## hexb Beta-hexosaminidase in Danio rerio

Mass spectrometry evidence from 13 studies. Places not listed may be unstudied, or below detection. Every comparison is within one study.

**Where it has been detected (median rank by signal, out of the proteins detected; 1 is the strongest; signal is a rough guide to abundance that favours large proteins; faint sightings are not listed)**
• gastrointestinal tract	#10 of 1700 (1 study)
• PAC2 cells	#470 of 6400 (1 study)
• testis	#230 of 1100 (1 study)
• liver	#650 of 5200 (1 study)
• endothelial cells	#780 of 2000 (1 study)
• larval trunk	#1500 of 5700 (1 study)
• sperm	#1500 of 4700 (1 study)
• eye	#1100 of 2700 (1 study)
• atrium	#1700 of 5300 (1 study)
• embryo	#1600 of 4600 (2 studies, 660 to 2600)
• ventricle	#1700 of 5000 (1 study)

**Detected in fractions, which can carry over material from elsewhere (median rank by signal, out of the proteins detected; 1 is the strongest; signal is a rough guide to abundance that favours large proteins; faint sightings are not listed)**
• skeletal muscle, mitochondria	#260 of 1100 (1 study)
• lens, nucleus	#350 of 1500 (1 study)

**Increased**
• day 28 (late stationary phase) vs day 4 (early exponential phase), in zebrafish PAC2 embryonic cell line cultured cells: 1.8-fold (n=3)

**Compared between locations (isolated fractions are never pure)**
• lens nucleus vs lens cortex, in lens of adult wild-type AB zebrafish: 3.1-fold higher (n=3)